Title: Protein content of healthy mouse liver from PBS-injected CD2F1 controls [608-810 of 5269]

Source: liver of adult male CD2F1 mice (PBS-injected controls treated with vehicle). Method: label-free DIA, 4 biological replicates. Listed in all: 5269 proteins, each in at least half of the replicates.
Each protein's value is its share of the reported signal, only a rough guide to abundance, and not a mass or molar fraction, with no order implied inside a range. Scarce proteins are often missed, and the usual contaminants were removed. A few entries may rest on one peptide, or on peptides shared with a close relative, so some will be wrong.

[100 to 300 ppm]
gene	protein_name
Aadat	Kynurenine/alpha-aminoadipate aminotransferase, mitochondrial
Abcg2	Broad substrate specificity ATP-binding cassette transporter ABCG2
Acadsb	Short/branched chain specific acyl-CoA dehydrogenase, mitochondrial
Acot12	Acetyl-coenzyme A thioesterase
Acy3	N-acyl-aromatic-L-amino acid amidohydrolase (carboxylate-forming)
Anxa4	Annexin A4
Aox1	Aldehyde oxidase 1
Ap2m1	AP-2 complex subunit mu
Apex1	DNA repair nuclease/redox regulator APEX1
Apoo	MICOS complex subunit Mic26
Atp2a2	Sarcoplasmic/endoplasmic reticulum calcium ATPase 2
Baat	Bile acid-CoA:amino acid N-acyltransferase
Blmh	Bleomycin hydrolase
Bsg	Basigin
C3	Complement C3
Cand1	Cullin-associated NEDD8-dissociated protein 1
Cap1	Adenylyl cyclase-associated protein 1
Capns1	Calpain small subunit 1
Capzb	F-actin-capping protein subunit beta
Cct4	T-complex protein 1 subunit delta
Ces1c	Carboxylesterase 1C
Cfap57	Cilia- and flagella-associated protein 57
Chd4	Chromodomain-helicase-DNA-binding protein 4
Chdh	Choline dehydrogenase, mitochondrial
Cisd1	CDGSH iron-sulfur domain-containing protein 1
Clgn	Calmegin
Cmpk1	UMP-CMP kinase
Cndp2	Cytosolic non-specific dipeptidase
Coasy	Bifunctional coenzyme A synthase
Col1a1	Collagen alpha-1(I) chain
Col4a2	Collagen alpha-2(IV) chain
Copa	Coatomer subunit alpha
Copb1	Coatomer subunit beta
Coq8a	Atypical kinase COQ8A, mitochondrial
Cpt1a	Carnitine O-palmitoyltransferase 1, liver isoform
Cyp2c50	Cytochrome P450 2C50
Cyp4v2	Cytochrome P450 4V2
Cyp8b1	7-alpha-hydroxycholest-4-en-3-one 12-alpha-hydroxylase
Dcn	Decorin
Ddx39b	Spliceosome RNA helicase Ddx39b
Dnajb11	DnaJ homolog subfamily B member 11
Dnpep	Aspartyl aminopeptidase
Dpp4	Dipeptidyl peptidase 4
Dync1h1	Cytoplasmic dynein 1 heavy chain 1
Ece1	Endothelin-converting enzyme 1
Echdc2	Enoyl-CoA hydratase domain-containing protein 2, mitochondrial
Eci2	Enoyl-CoA delta isomerase 2
Egfr	Epidermal growth factor receptor
Ehd3	EH domain-containing protein 3
Eif2s1	Eukaryotic translation initiation factor 2 subunit 1
Eif3a	Eukaryotic translation initiation factor 3 subunit A
Eif4a1	Eukaryotic initiation factor 4A-I
Eif4b	Eukaryotic translation initiation factor 4B
Enpp1	Ectonucleotide pyrophosphatase/phosphodiesterase family member 1
Eprs1	Bifunctional glutamate/proline--tRNA ligase
Erp44	Endoplasmic reticulum resident protein 44
Fabp2	Fatty acid-binding protein, intestinal
FAM120A	Constitutive coactivator of PPAR-gamma-like protein 1
Flnb	Filamin-B
Gamt	Guanidinoacetate N-methyltransferase
Gc	Vitamin D-binding protein
Gcat	2-amino-3-ketobutyrate coenzyme A ligase, mitochondrial
Gchfr	GTP cyclohydrolase 1 feedback regulatory protein
Gckr	Glucokinase regulatory protein
Gclm	Glutamate--cysteine ligase regulatory subunit
Gcn1	Stalled ribosome sensor GCN1
Glrx5	Glutaredoxin-related protein 5, mitochondrial
Gm4952	Glycine N-acyltransferase-like protein
Got1	Aspartate aminotransferase, cytoplasmic
Gsr	Glutathione reductase, mitochondrial
Gys2	Glycogen [starch] synthase, liver
H2-K1	H-2 class I histocompatibility antigen, K-D alpha chain
H2az1/H2az2	Histone H2A.Z
H3-5/H3-3a	Histone H3.3C
Hacd2	Very-long-chain (3R)-3-hydroxyacyl-CoA dehydratase 2
Hacd3	Very-long-chain (3R)-3-hydroxyacyl-CoA dehydratase 3
Hal	Histidine ammonia-lyase
Hfe	Hereditary hemochromatosis protein homolog
Hmgb1	High mobility group protein B1
Hnrnpab	Heterogeneous nuclear ribonucleoprotein A/B
Hnrnpd	Heterogeneous nuclear ribonucleoprotein D0
Hnrnpf	Heterogeneous nuclear ribonucleoprotein F
Hsd17b12	Very-long-chain 3-oxoacyl-CoA reductase
Hsd17b6	17-beta-hydroxysteroid dehydrogenase type 6
Ido2	Indoleamine 2,3-dioxygenase 2
Isoc1	Isochorismatase domain-containing protein 1
Itgb1	Integrin beta-1
Iyd	Iodotyrosine deiodinase 1
Keg1	Glycine N-acyltransferase-like protein Keg1
Krtcap2	Dolichyl-diphosphooligosaccharide--protein glycosyltransferase subunit KCP2
L2hgdh	L-2-hydroxyglutarate dehydrogenase, mitochondrial
Lactb2	Endoribonuclease LACTB2
Lamp2	Lysosome-associated membrane glycoprotein 2
Lcp1	Plastin-2
Letm1	Mitochondrial proton/calcium exchanger protein
Lman1	Protein ERGIC-53
Lman2	Vesicular integral-membrane protein VIP36
Lonp1	Lon protease homolog, mitochondrial
Lrpprc	Leucine-rich PPR motif-containing protein, mitochondrial
Lyn	Tyrosine-protein kinase Lyn
Manf	Mesencephalic astrocyte-derived neurotrophic factor
Mccc1	Methylcrotonoyl-CoA carboxylase subunit alpha, mitochondrial
Mid2	Probable E3 ubiquitin-protein ligase MID2
Mlec	Malectin
Mogs	Mannosyl-oligosaccharide glucosidase
Mpdu1	Mannose-P-dolichol utilization defect 1 protein
Mrc1	Macrophage mannose receptor 1
Mrpl12	Large ribosomal subunit protein bL12m
Myh11	Myosin-11
Nadk2	NAD kinase 2, mitochondrial
Nars1	Asparagine--tRNA ligase, cytoplasmic
Naxe	NAD(P)H-hydrate epimerase
Ndufa10	NADH dehydrogenase [ubiquinone] 1 alpha subcomplex subunit 10, mitochondrial
Ndufb5	NADH dehydrogenase [ubiquinone] 1 beta subcomplex subunit 5, mitochondrial
Ndufb8	NADH dehydrogenase [ubiquinone] 1 beta subcomplex subunit 8, mitochondrial
Ndufb9	NADH dehydrogenase [ubiquinone] 1 beta subcomplex subunit 9
Ndufc2	NADH dehydrogenase [ubiquinone] 1 subunit C2
Ndufs4	NADH dehydrogenase [ubiquinone] iron-sulfur protein 4, mitochondrial
Ndufs7	NADH dehydrogenase [ubiquinone] iron-sulfur protein 7, mitochondrial
Ndufs8	NADH dehydrogenase [ubiquinone] iron-sulfur protein 8, mitochondrial
Ndufv2	NADH dehydrogenase [ubiquinone] flavoprotein 2, mitochondrial
Nipsnap3b	Protein NipSnap homolog 3B
Nme1	Nucleoside diphosphate kinase A
Nnt	NAD(P) transhydrogenase, mitochondrial
Nop56	Nucleolar protein 56
Npm1	Nucleophosmin
Nsdhl	Sterol-4-alpha-carboxylate 3-dehydrogenase, decarboxylating
Nt5c	5'(3')-deoxyribonucleotidase, cytosolic type
Nt5c3a	Cytosolic 5'-nucleotidase 3A
Nup214	Nuclear pore complex protein Nup214
Ogdh	2-oxoglutarate dehydrogenase complex component E1
Oplah	5-oxoprolinase
Osgep	tRNA N6-adenosine threonylcarbamoyltransferase
Pa2g4	Proliferation-associated protein 2G4
Papss2	Bifunctional 3'-phosphoadenosine 5'-phosphosulfate synthase 2
Pcbp2	Poly(rC)-binding protein 2
Pdxk	Pyridoxal kinase
Pdzk1	Na(+)/H(+) exchange regulatory cofactor NHE-RF3
Pfas	Phosphoribosylformylglycinamidine synthase
Pipox	Peroxisomal sarcosine oxidase
Plec	Plectin
Ppa2	Inorganic pyrophosphatase 2, mitochondrial
Ppp1r2	Protein phosphatase inhibitor 2
Prodh	Proline dehydrogenase 1, mitochondrial
Psma3	Proteasome subunit alpha type-3
Psmb6	Proteasome subunit beta type-6
Psmc1	26S proteasome regulatory subunit 4
Psmc2	26S proteasome regulatory subunit 7
Psmd1	26S proteasome non-ATPase regulatory subunit 1
Psmd12	26S proteasome non-ATPase regulatory subunit 12
Psme2	Proteasome activator complex subunit 2
Pter	N-acetyltaurine hydrolase
Ptgr3	Prostaglandin reductase-3
Rad23b	UV excision repair protein RAD23 homolog B
Rdh16	Retinol dehydrogenase 16
Rdx	Radixin
Retreg3	Reticulophagy regulator 3
Rmdn1	Regulator of microtubule dynamics protein 1
Rnh1	Ribonuclease inhibitor
Rpl10	Large ribosomal subunit protein uL16
Rpl18a	Large ribosomal subunit protein eL20
Rpl3	Large ribosomal subunit protein uL3
Rpl30	Large ribosomal subunit protein eL30
Rpl32	Large ribosomal subunit protein eL32
Rpl35	Large ribosomal subunit protein uL29
Rpl35a	Large ribosomal subunit protein eL33
Rpl36	Large ribosomal subunit protein eL36
Rps15	Small ribosomal subunit protein uS19
Rps24	Small ribosomal subunit protein eS24
Rps27l	Small ribosomal subunit protein eS27-like
Sar1b	Small COPII coat GTPase SAR1B
Sec61b	Protein transport protein Sec61 subunit beta
Serbp1	SERPINE1 mRNA-binding protein 1
Serpinc1	Antithrombin-III
Sfxn5	Sideroflexin-5
Shtn1	Shootin-1
Skp1	S-phase kinase-associated protein 1
Slc25a1	Tricarboxylate transport protein, mitochondrial
Slc25a20	Mitochondrial carnitine/acylcarnitine carrier protein
Slco1b2	Solute carrier organic anion transporter family member 1B2
Snx1	Sorting nexin-1
Sptan1	Spectrin alpha chain, non-erythrocytic 1
Ssr4	Translocon-associated protein subunit delta
Tardbp	TAR DNA-binding protein 43
Tars1	Threonine--tRNA ligase 1, cytoplasmic
Tmem120a	Transmembrane protein 120A
Tmem256	Transmembrane protein 256
Ttpa	Alpha-tocopherol transfer protein
Tubb2a	Tubulin beta-2A chain
Txndc5	Thioredoxin domain-containing protein 5
Txnrd1	Thioredoxin reductase 1, cytoplasmic
Ube2n	Ubiquitin-conjugating enzyme E2 N
Ufm1	Ubiquitin-fold modifier 1
Ugt3a2	UDP-glucuronosyltransferase 3A2
Uqcr10	Cytochrome b-c1 complex subunit 9
Vars1	Valine--tRNA ligase
Vcl	Vinculin
Vdac2	Non-selective voltage-gated ion channel VDAC2
Xdh	Xanthine dehydrogenase/oxidase
Yif1a	Protein YIF1A
Ywhag	14-3-3 protein gamma
Ywhaq	14-3-3 protein theta
Zc3h14	Zinc finger CCCH domain-containing protein 14